Negative-mode water-soluble metabolites in benign human prostate tissue adjacent to prostate cancer

Benign prostate tissue taken next to prostate cancers was frozen, extracted, and its aqueous fraction analysed by targeted HILIC triple-quadrupole mass spectrometry in negative ion mode. The panel focuses on anionic intermediates of glycolysis, the pentose phosphate pathway, the citric acid cycle and nucleotide-sugar metabolism.

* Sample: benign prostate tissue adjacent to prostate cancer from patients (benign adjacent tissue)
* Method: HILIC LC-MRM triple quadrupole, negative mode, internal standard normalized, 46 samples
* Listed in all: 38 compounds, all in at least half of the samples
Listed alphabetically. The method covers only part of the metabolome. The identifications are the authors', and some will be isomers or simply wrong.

* 1,3-Bisphosphoglyceric acid
* 2,3-Dihydroxybenzoic acid
* 2-Oxoglutaric acid
* 3-Phosphoglyceric acid
* 4-Aminobenzoic acid
* 6-Phosphogluconic acid
* Anthranilic acid
* ATP
* Cholesterol sulfate
* dGDP
* Dihydroorotic acid
* Farnesyl diphosphate
* Fructose 6-phosphate
* Fumaric acid
* Glucose 6-phosphate
* Glucuronic acid
* Glutathione disulfide
* Glycerol 3-phosphate
* Hexose phosphate
* Hydroxyisocaproic acid
* Inosine
* Lactic acid
* Malic acid
* Malonic acid
* Maltose
* Maltotetraose
* N-Acetylaspartic acid
* Octulose monophosphate
* Phosphoenolpyruvic acid
* Ribose 5-phosphate
* Sedoheptulose 1,7-bisphosphate
* Succinic acid
* Taurine
* UDP-glucose
* UDP-glucuronic acid
* UDP-N-acetylglucosamine
* Uric acid
* Uridine

Monitored anions include glycolytic phosphates such as 3-phosphoglycerate and phosphoenolpyruvate, pentose-phosphate intermediates such as 6-phosphogluconate and ribose 5-phosphate, and citric acid cycle acids such as succinate, fumarate and malate. The panel also includes nucleotide sugars such as UDP-glucose and UDP-N-acetylglucosamine. Isomeric sugar phosphates are hard to separate by this method, which is why a generic hexose phosphate appears alongside specific ones.